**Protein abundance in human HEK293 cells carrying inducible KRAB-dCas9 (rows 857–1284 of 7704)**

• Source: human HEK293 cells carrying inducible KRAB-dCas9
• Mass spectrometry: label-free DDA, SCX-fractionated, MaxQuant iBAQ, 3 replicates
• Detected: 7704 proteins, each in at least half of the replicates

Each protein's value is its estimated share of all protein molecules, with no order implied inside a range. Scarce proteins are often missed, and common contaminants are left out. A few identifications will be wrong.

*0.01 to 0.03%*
• AAMP Angio-associated migratory cell protein
• ABCF1 ATP-binding cassette sub-family F member 1
• ABCF2 ATP-binding cassette sub-family F member 2
• ACADM Medium-chain specific acyl-CoA dehydrogenase, mitochondrial
• ACOT13 Acyl-coenzyme A thioesterase 13
• ACOT7 Cytosolic acyl coenzyme A thioester hydrolase
• ACYP1 Acylphosphatase-1
• ADAR Double-stranded RNA-specific adenosine deaminase
• ADH5 Alcohol dehydrogenase class-3
• ADI1 Acireductone dioxygenase
• ADK Adenosine kinase
• ADSL Adenylosuccinate lyase
• AGK Acylglycerol kinase, mitochondrial
• AIFM1 Apoptosis-inducing factor 1, mitochondrial
• AIMP1 Aminoacyl tRNA synthase complex-interacting multifunctional protein 1
• AIP AH receptor-interacting protein
• AK1 Adenylate kinase isoenzyme 1
• AK4 Adenylate kinase 4, mitochondrial
• AKR7A2 Aflatoxin B1 aldehyde reductase member 2
• ALDH1B1 Aldehyde dehydrogenase X, mitochondrial
• ALDH7A1 Alpha-aminoadipic semialdehyde dehydrogenase
• ALDH9A1 4-trimethylaminobutyraldehyde dehydrogenase
• ALDOC Fructose-bisphosphate aldolase C
• ANXA6 Annexin A6
• ANXA7 Annexin A7
• AP1M1 AP-1 complex subunit mu-1
• AP2S1 AP-2 complex subunit sigma
• AP3S1 AP-3 complex subunit sigma-1
• ARL1 ADP-ribosylation factor-like protein 1
• ARL2 ADP-ribosylation factor-like protein 2
• ARL6IP5 PRA1 family protein 3
• ARMC6 Armadillo repeat-containing protein 6
• ARPC2 Actin-related protein 2/3 complex subunit 2
• ARPC5 Actin-related protein 2/3 complex subunit 5
• ASF1B Histone chaperone ASF1B
• ASNS Asparagine synthetase [glutamine-hydrolyzing]
• ATP5F1D ATP synthase F(1) complex subunit delta, mitochondrial
• ATP6V1B2 V-type proton ATPase subunit B, brain isoform
• ATP6V1C1 V-type proton ATPase subunit C 1
• ATP6V1E1 V-type proton ATPase subunit E 1
• ATP6V1G1 V-type proton ATPase subunit G 1
• ATPAF1 ATP synthase mitochondrial F1 complex assembly factor 1
• B4DLN1 Mitochondrial dicarboxylate carrier
• BAG2 BAG family molecular chaperone regulator 2
• BCCIP BRCA2 and CDKN1A-interacting protein
• BLMH Bleomycin hydrolase
• BRK1 Protein BRICK1
• BUD31 Protein BUD31 homolog
• BYSL Bystin
• BZW2 eIF5-mimic protein 1
• CAPN1 Calpain-1 catalytic subunit
• CARM1 Histone-arginine methyltransferase CARM1
• CBFB Core-binding factor subunit beta
• CCAR2 Cell cycle and apoptosis regulator protein 2
• CCDC47 PAT complex subunit CCDC47
• CD2BP2 CD2 antigen cytoplasmic tail-binding protein 2
• CD59 CD59 glycoprotein
• CDC34 Ubiquitin-conjugating enzyme E2 R1
• CDC5L Cell division cycle 5-like protein
• CDK2AP1 Cyclin-dependent kinase 2-associated protein 1
• CDV3 Protein CDV3 homolog
• CHCHD3 MICOS complex subunit MIC19
• CHD4 Chromodomain-helicase-DNA-binding protein 4
• CIRBP Cold-inducible RNA-binding protein
• CKAP4 Cytoskeleton-associated protein 4
• CKS2 Cyclin-dependent kinases regulatory subunit 2
• CLTB Clathrin light chain B
• CMBL Carboxymethylenebutenolidase homolog
• COA3 Cytochrome c oxidase assembly factor 3 homolog, mitochondrial
• COA6 Cytochrome c oxidase assembly factor 6 homolog
• COPB1 Coatomer subunit beta
• COPB2 Coatomer subunit beta'
• COPE Coatomer subunit epsilon
• COPG1 Coatomer subunit gamma-1
• COPS2 COP9 signalosome complex subunit 2
• COPS3 COP9 signalosome complex subunit 3
• COPS4 COP9 signalosome complex subunit 4
• COPS7B COP9 signalosome complex subunit 7b
• COX17 Cytochrome c oxidase copper chaperone
• CPNE1 Copine-1
• CPNE3 Copine-3
• CPSF6 Cleavage and polyadenylation specificity factor subunit 6
• CREB1 Cyclic AMP-responsive element-binding protein 1
• CSNK2A1/CSNK2A3 Casein kinase II subunit alpha
• CSNK2A2 Casein kinase II subunit alpha'
• CTBP2 C-terminal-binding protein 2
• CYB5R1 NADH-cytochrome b5 reductase 1
• DCAF7 DDB1- and CUL4-associated factor 7
• DDX19A ATP-dependent RNA helicase DDX19A
• DDX39A ATP-dependent RNA helicase DDX39A
• DDX46 Probable ATP-dependent RNA helicase DDX46
• DDX6 Probable ATP-dependent RNA helicase DDX6
• DENR Density-regulated protein
• DHX30 ATP-dependent RNA helicase DHX30
• DIABLO Diablo IAP-binding mitochondrial protein
• DKC1 H/ACA ribonucleoprotein complex subunit DKC1
• DNM2 Dynamin-2
• DR1 Protein Dr1
• DRAP1 Dr1-associated corepressor
• DTYMK Thymidylate kinase
• ECI1 Enoyl-CoA delta isomerase 1, mitochondrial
• ECPAS Proteasome adapter and scaffold protein ECM29
• EIF2B1 Translation initiation factor eIF2B subunit alpha
• EIF3H Eukaryotic translation initiation factor 3 subunit H
• EIF4EBP1 Eukaryotic translation initiation factor 4E-binding protein 1
• EIF4G2 Eukaryotic translation initiation factor 4 gamma 2
• EIF5B Eukaryotic translation initiation factor 5B
• EMD Emerin
• EMG1 Ribosomal RNA small subunit methyltransferase NEP1
• ENAH Protein enabled homolog
• EPB41L2 Band 4.1-like protein 2
• ERO1A ERO1-like protein alpha
• ERP44 Endoplasmic reticulum resident protein 44
• EXOSC3 Exosome complex component RRP40
• EXOSC4 Exosome complex component RRP41
• EXOSC6 Exosome complex component MTR3
• FAM50A Protein FAM50A
• FAM98B Protein FAM98B
• FARSA Phenylalanine--tRNA ligase alpha subunit
• FKBP2 Peptidyl-prolyl cis-trans isomerase FKBP2
• FLNB Filamin-B
• GABARAPL2 Gamma-aminobutyric acid receptor-associated protein-like 2
• GALK1 Galactokinase
• GAR1 H/ACA ribonucleoprotein complex subunit 1
• GATD3 Glutamine amidotransferase-like class 1 domain-containing protein 3, mitochondrial
• GCLM Glutamate--cysteine ligase regulatory subunit
• GCN1 Stalled ribosome sensor GCN1
• GGCT Gamma-glutamylcyclotransferase
• GGH Gamma-glutamyl hydrolase
• GLRX5 Glutaredoxin-related protein 5, mitochondrial
• GMFB Glia maturation factor beta
• GNG12 Guanine nucleotide-binding protein G(I)/G(S)/G(O) subunit gamma-12
• GNPDA1 Glucosamine-6-phosphate deaminase 1
• GNPNAT1 Glucosamine 6-phosphate N-acetyltransferase
• GPS1 COP9 signalosome complex subunit 1
• GRPEL1 GrpE protein homolog 1, mitochondrial
• GRWD1 Glutamate-rich WD repeat-containing protein 1
• GSR Glutathione reductase, mitochondrial
• GSTM3 Glutathione S-transferase Mu 3
• GTPBP4 GTP-binding protein 4
• H0YC42 Tumor protein D52
• H0YHG0 DnaJ homolog subfamily C member 14
• H1-1 Histone H1.1
• H3BN98 40S ribosomal protein S15a
• HACD3 Very-long-chain (3R)-3-hydroxyacyl-CoA dehydratase 3
• HADH Hydroxyacyl-coenzyme A dehydrogenase, mitochondrial
• HARS1 Histidine--tRNA ligase, cytoplasmic
• HCFC1 Host cell factor 1
• HDAC1 Histone deacetylase 1
• HDDC2 5'-deoxynucleotidase HDDC2
• HDLBP Vigilin
• HEBP2 Heme-binding protein 2
• HIBADH 3-hydroxyisobutyrate dehydrogenase, mitochondrial
• HIKESHI Protein Hikeshi
• HK1 Hexokinase-1
• HMBS Porphobilinogen deaminase
• HMGA1 High mobility group protein HMG-I/HMG-Y
• HMGA2 High mobility group protein HMGI-C
• HMGCS1 Hydroxymethylglutaryl-CoA synthase, cytoplasmic
• HMGN1 Non-histone chromosomal protein HMG-14
• HMOX2 Heme oxygenase 2
• HNRNPUL1 Heterogeneous nuclear ribonucleoprotein U-like protein 1
• HNRNPUL2 Heterogeneous nuclear ribonucleoprotein U-like protein 2
• HSD17B4 Peroxisomal multifunctional enzyme type 2
• HSDL2 Hydroxysteroid dehydrogenase-like protein 2
• HSPBP1 Hsp70-binding protein 1
• HYOU1 Hypoxia up-regulated protein 1
• IDH1 Isocitrate dehydrogenase [NADP] cytoplasmic
• IDH3A Isocitrate dehydrogenase [NAD] subunit alpha, mitochondrial
• IDH3B Isocitrate dehydrogenase [NAD] subunit beta, mitochondrial
• IER3IP1 Immediate early response 3-interacting protein 1
• IGF2BP2 Insulin-like growth factor 2 mRNA-binding protein 2
• IGF2BP3 Insulin-like growth factor 2 mRNA-binding protein 3
• IPO9 Importin-9
• IQGAP1 Ras GTPase-activating-like protein IQGAP1
• ISOC1 Isochorismatase domain-containing protein 1
• JPT2 Jupiter microtubule associated homolog 2
• K7ERQ8 PCAF N-terminal domain-containing protein
• LAMP2 Lysosome-associated membrane glycoprotein 2
• LAMTOR5 Ragulator complex protein LAMTOR5
• LASP1 LIM and SH3 domain protein 1
• LIN7C Protein lin-7 homolog C
• LLPH Protein LLP homolog
• LMAN1 Protein ERGIC-53
• LMAN2 Vesicular integral-membrane protein VIP36
• LMNB2 Lamin-B2
• LONP1 Lon protease homolog, mitochondrial
• LRRC47 Leucine-rich repeat-containing protein 47
• LSM1 U6 snRNA-associated Sm-like protein LSm1
• LSM4 U6 snRNA-associated Sm-like protein LSm4
• LUC7L3 Luc7-like protein 3
• LYPLA1 Acyl-protein thioesterase 1
• LYPLA2 Acyl-protein thioesterase 2
• LYRM7 Complex III assembly factor LYRM7
• MAD2L1 Mitotic spindle assembly checkpoint protein MAD2A
• MAP2K1 Dual specificity mitogen-activated protein kinase kinase 1
• MARCKS Myristoylated alanine-rich C-kinase substrate
• MAZ Myc-associated zinc finger protein
• MCMBP Mini-chromosome maintenance complex-binding protein
• MESD LRP chaperone MESD
• MOB1A/MOB1B MOB kinase activator 1A
• MPST 3-mercaptopyruvate sulfurtransferase
• MRFAP1 MORF4 family-associated protein 1
• MRPL13 Large ribosomal subunit protein uL13m
• MRPL23 Large ribosomal subunit protein uL23m
• MRPL39 Large ribosomal subunit protein mL39
• MRPL41 Large ribosomal subunit protein mL41
• MRPL44 Large ribosomal subunit protein mL44
• MRPS18C Small ribosomal subunit protein bS18m
• MRPS2 Small ribosomal subunit protein uS2m
• MRPS23 Small ribosomal subunit protein mS23
• MRPS25 Small ribosomal subunit protein mS25
• MRPS34 Small ribosomal subunit protein mS34
• MRPS6 Small ribosomal subunit protein bS6m
• MRPS7 Small ribosomal subunit protein uS7m
• MSH2 DNA mismatch repair protein Msh2
• MSH6 DNA mismatch repair protein Msh6
• MT-CO1 Cytochrome c oxidase subunit 1
• MTA2 Metastasis-associated protein MTA2
• MTAP S-methyl-5'-thioadenosine phosphorylase
• MTHFD2 Bifunctional methylenetetrahydrofolate dehydrogenase/cyclohydrolase, mitochondrial
• MTREX Exosome RNA helicase MTR4
• MYCBP c-Myc-binding protein
• MYH10 Myosin-10
• MZT2B/MZT2A Mitotic-spindle organizing protein 2B
• NAA15 N-alpha-acetyltransferase 15, NatA auxiliary subunit
• NAE1 NEDD8-activating enzyme E1 regulatory subunit
• NANS N-acetylneuraminate-9-phosphate synthase
• NAPA Alpha-soluble NSF attachment protein
• NAT10 RNA cytidine acetyltransferase
• NCBP1 Nuclear cap-binding protein subunit 1
• NDRG1 Protein NDRG1
• NDUFA13 NADH dehydrogenase [ubiquinone] 1 alpha subcomplex subunit 13
• NDUFA2 NADH dehydrogenase [ubiquinone] 1 alpha subcomplex subunit 2
• NDUFA7 NADH dehydrogenase [ubiquinone] 1 alpha subcomplex subunit 7
• NDUFA8 NADH dehydrogenase [ubiquinone] 1 alpha subcomplex subunit 8
• NDUFA9 NADH dehydrogenase [ubiquinone] 1 alpha subcomplex subunit 9, mitochondrial
• NDUFAF2 NADH dehydrogenase [ubiquinone] 1 alpha subcomplex assembly factor 2
• NDUFAF4 NADH dehydrogenase [ubiquinone] 1 alpha subcomplex assembly factor 4
• NDUFB5 NADH dehydrogenase [ubiquinone] 1 beta subcomplex subunit 5, mitochondrial
• NDUFS1 NADH-ubiquinone oxidoreductase 75 kDa subunit, mitochondrial
• NDUFS2 NADH dehydrogenase [ubiquinone] iron-sulfur protein 2, mitochondrial
• NDUFS5 NADH dehydrogenase [ubiquinone] iron-sulfur protein 5
• NDUFS6 NADH dehydrogenase [ubiquinone] iron-sulfur protein 6, mitochondrial
• NDUFS8 NADH dehydrogenase [ubiquinone] iron-sulfur protein 8, mitochondrial
• NDUFV1 NADH dehydrogenase [ubiquinone] flavoprotein 1, mitochondrial
• NHP2 H/ACA ribonucleoprotein complex subunit 2
• NIFK MKI67 FHA domain-interacting nucleolar phosphoprotein
• NMT1 Glycylpeptide N-tetradecanoyltransferase 1
• NOC2L Nucleolar complex protein 2 homolog
• NOP16 Nucleolar protein 16
• NSA2 Ribosome biogenesis protein NSA2 homolog
• NTPCR Cancer-related nucleoside-triphosphatase
• NUDCD2 NudC domain-containing protein 2
• NUP155 Nuclear pore complex protein Nup155
• NUP43 Nucleoporin Nup43
• NUP62 Nuclear pore glycoprotein p62
• NUP93 Nuclear pore complex protein Nup93
• PABPN1 Polyadenylate-binding protein 2
• PACSIN2 Protein kinase C and casein kinase substrate in neurons protein 2
• PAFAH1B1 Platelet-activating factor acetylhydrolase IB subunit beta
• PAFAH1B3 Platelet-activating factor acetylhydrolase IB subunit alpha1
• PAK2 Serine/threonine-protein kinase PAK 2
• PCNP PEST proteolytic signal-containing nuclear protein
• PDCD4 Programmed cell death protein 4
• PELP1 Proline-, glutamic acid- and leucine-rich protein 1
• PEPD Xaa-Pro dipeptidase
• PES1 Pescadillo homolog
• PFKL ATP-dependent 6-phosphofructokinase, liver type
• PFN2 Profilin-2
• PGAM5 Serine/threonine-protein phosphatase PGAM5, mitochondrial
• PGAP1 GPI inositol-deacylase
• PGLS 6-phosphogluconolactonase
• PGRMC2 Membrane-associated progesterone receptor component 2
• PIN1 Peptidyl-prolyl cis-trans isomerase NIMA-interacting 1
• PITPNB Phosphatidylinositol transfer protein beta isoform
• PMPCA Mitochondrial-processing peptidase subunit alpha
• PNN Pinin
• PNO1 RNA-binding protein PNO1
• POLE3 DNA polymerase epsilon subunit 3
• POLR1D DNA-directed RNA polymerases I and III subunit RPAC2
• POLR2E DNA-directed RNA polymerases I, II, and III subunit RPABC1
• POLR2G DNA-directed RNA polymerase II subunit RPB7
• POLR2H DNA-directed RNA polymerases I, II, and III subunit RPABC3
• PPAT Amidophosphoribosyltransferase
• PPP1R2/PPP1R2B Protein phosphatase inhibitor 2
• PPP2R5D Serine/threonine-protein phosphatase 2A 56 kDa regulatory subunit delta isoform
• PPP5C Serine/threonine-protein phosphatase 5
• PPT1 Palmitoyl-protein thioesterase 1
• PRKAR2A cAMP-dependent protein kinase type II-alpha regulatory subunit
• PRPF40A Pre-mRNA-processing factor 40 homolog A
• PRPF6 Pre-mRNA-processing factor 6
• PSIP1 PC4 and SFRS1-interacting protein
• PSMD1 26S proteasome non-ATPase regulatory subunit 1
• PSMD14 26S proteasome non-ATPase regulatory subunit 14
• PSMD9 26S proteasome non-ATPase regulatory subunit 9
• PSME1 Proteasome activator complex subunit 1
• PTBP3 Polypyrimidine tract-binding protein 3
• QARS1 Glutamine--tRNA ligase
• RAB21 Ras-related protein Rab-21
• RALA Ras-related protein Ral-A
• RANBP3 Ran-binding protein 3
• RBM12 RNA-binding protein 12
• RBM3 RNA-binding protein 3
• RDX Radixin
• RER1 Protein RER1
• RFC2 Replication factor C subunit 2
• RFC4 Replication factor C subunit 4
• RFC5 Replication factor C subunit 5
• RHEB GTP-binding protein Rheb
• RIDA 2-iminobutanoate/2-iminopropanoate deaminase
• RMC1 Regulator of MON1-CCZ1 complex
• RMDN3 Regulator of microtubule dynamics protein 3
• ROMO1 Reactive oxygen species modulator 1
• RRM1 Ribonucleoside-diphosphate reductase large subunit
• RRP1 Ribosomal RNA processing protein 1 homolog A
• RRP12 RRP12-like protein
• RTCA RNA 3'-terminal phosphate cyclase
• SCAMP3 Secretory carrier-associated membrane protein 3
• SCOC Short coiled-coil protein
• SDCBP Syntenin-1
• SDHC Succinate dehydrogenase cytochrome b560 subunit, mitochondrial
• SDHD Succinate dehydrogenase [ubiquinone] cytochrome b small subunit, mitochondrial
• SEC13 Protein SEC13 homolog
• SEC23A Protein transport protein Sec23A
• SEC31A Protein transport protein Sec31A
• SEC61A1 Protein transport protein Sec61 subunit alpha isoform 1
• SEPTIN9 Septin-9
• SERPINH1 Serpin H1
• SFN 14-3-3 protein sigma
• SH3GL1 Endophilin-A2
• SLC16A1 Monocarboxylate transporter 1
• SLC25A13 Electrogenic aspartate/glutamate antiporter SLC25A13, mitochondrial
• SLC3A2 Amino acid transporter heavy chain SLC3A2
• SMARCC1 SWI/SNF complex subunit SMARCC1
• SMARCE1 SWI/SNF-related matrix-associated actin-dependent regulator of chromatin subfamily E member 1
• SMC1A Structural maintenance of chromosomes protein 1A
• SMC3 Structural maintenance of chromosomes protein 3
• SMIM11 Small integral membrane protein 11
• SMNDC1 Survival of motor neuron-related-splicing factor 30
• SMU1 WD40 repeat-containing protein SMU1
• SNRNP40 U5 small nuclear ribonucleoprotein 40 kDa protein
• SNRPB2 U2 small nuclear ribonucleoprotein B''
• SNRPC U1 small nuclear ribonucleoprotein C
• SNX2 Sorting nexin-2
• SPCS1 Signal peptidase complex subunit 1
• SPG7 Mitochondrial inner membrane m-AAA protease component paraplegin
• SPTAN1 Spectrin alpha chain, non-erythrocytic 1
• SPTBN1 Spectrin beta chain, non-erythrocytic 1
• SRP54 Signal recognition particle subunit SRP54
• SRP68 Signal recognition particle subunit SRP68
• SRP72 Signal recognition particle subunit SRP72
• SRPK1 SRSF protein kinase 1
• SRPRB Signal recognition particle receptor subunit beta
• SRRT Serrate RNA effector molecule homolog
• SRSF10 Serine/arginine-rich splicing factor 10
• SRSF11 Serine/arginine-rich splicing factor 11
• SRSF5 Serine/arginine-rich splicing factor 5
• SSR1 Translocon-associated protein subunit alpha
• SSU72 RNA polymerase II subunit A C-terminal domain phosphatase SSU72
• STK26 Serine/threonine-protein kinase 26
• STMN2 Stathmin-2
• STOML2 Stomatin-like protein 2, mitochondrial
• STT3A Dolichyl-diphosphooligosaccharide--protein glycosyltransferase subunit STT3A
• STX7 Syntaxin-7
• SUCLG1 Succinate--CoA ligase [ADP/GDP-forming] subunit alpha, mitochondrial
• SUGT1 Protein SGT1 homolog
• SURF4 Surfeit locus protein 4
• TAF15 TATA-binding protein-associated factor 2N
• TCEA1 Transcription elongation factor A protein 1
• TCERG1 Transcription elongation regulator 1
• TFG Protein TFG
• TFRC Transferrin receptor protein 1
• THOC3 THO complex subunit 3
• THRAP3 Thyroid hormone receptor-associated protein 3
• TMEM14C Transmembrane protein 14C
• TOMM34 Mitochondrial import receptor subunit TOM34
• TOMM6 Mitochondrial import receptor subunit TOM6 homolog
• TP53 Cellular tumor antigen p53
• TPM4 Tropomyosin alpha-4 chain
• TPR Nucleoprotein TPR
• TRA2A Transformer-2 protein homolog alpha
• TRAPPC3 Trafficking protein particle complex subunit 3
• TRIP13 Pachytene checkpoint protein 2 homolog
• TRMT10C tRNA methyltransferase 10 homolog C
• TSNAX Translin-associated protein X
• TSPO Translocator protein
• TTLL12 Tubulin--tyrosine ligase-like protein 12
• TUBB6 Tubulin beta-6 chain
• TXNL1 Thioredoxin-like protein 1
• TYMS Thymidylate synthase
• U2SURP U2 snRNP-associated SURP motif-containing protein
• UBAP2L Ubiquitin-associated protein 2-like
• UBE2E3 Ubiquitin-conjugating enzyme E2 E3
• UBL4A Ubiquitin-like protein 4A
• UBQLN1 Ubiquilin-1
• UBQLN4 Ubiquilin-4
• UBTF Nucleolar transcription factor 1
• UBXN1 UBX domain-containing protein 1
• UCK2 Uridine-cytidine kinase 2
• UFC1 Ubiquitin-fold modifier-conjugating enzyme 1
• UGDH UDP-glucose 6-dehydrogenase
• UHRF1 E3 ubiquitin-protein ligase UHRF1
• UMPS Uridine 5'-monophosphate synthase
• UPF1 Regulator of nonsense transcripts 1
• UQCRFS1/UQCRFS1P1 Cytochrome b-c1 complex subunit Rieske, mitochondrial
• UROD Uroporphyrinogen decarboxylase
• USP39 Ubiquitin carboxyl-terminal hydrolase 39
• USP5 Ubiquitin carboxyl-terminal hydrolase 5
• USP7 Ubiquitin carboxyl-terminal hydrolase 7
• VAMP3 Vesicle-associated membrane protein 3
• VAT1 Synaptic vesicle membrane protein VAT-1 homolog
• VCL Vinculin
• VMA21 Vacuolar ATPase assembly integral membrane protein VMA21
• VPS25 Vacuolar protein-sorting-associated protein 25
• VPS29 Vacuolar protein sorting-associated protein 29
• VRK1 Serine/threonine-protein kinase VRK1
• WBP2 WW domain-binding protein 2
• WDR1 WD repeat-containing protein 1
• WDR43 WD repeat-containing protein 43
• XPO5 Exportin-5
• XPOT Exportin-T
• YBX3 Y-box-binding protein 3
• YTHDF2 YTH domain-containing family protein 2
• ZC3HAV1L Zinc finger CCCH-type antiviral protein 1-like
• ZNF207 BUB3-interacting and GLEBS motif-containing protein ZNF207
• ZNF706 Zinc finger protein 706
• ZRANB2 Zinc finger Ran-binding domain-containing protein 2